ysoA (TPR repeat-containing protein YsoA) in Bacillus subtilis

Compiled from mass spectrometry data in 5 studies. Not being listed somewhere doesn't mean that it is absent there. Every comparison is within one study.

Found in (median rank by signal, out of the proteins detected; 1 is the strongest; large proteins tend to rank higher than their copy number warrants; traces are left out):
spores	no. 710 of 1300 (1 study)
cultured cells	no. 1100 of 1700 (3 studies, 1000 to 1500)
pellicle biofilm	no. 1400 of 2500 (1 study)

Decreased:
pellicle biofilm of Bacillus subtilis NCIB 3610; 20 h vs 8 h of biofilm growth: 1.6× (n=3)
pellicle biofilm of Bacillus subtilis NCIB 3610; 32 h vs 8 h of biofilm growth: 2.2× (n=3)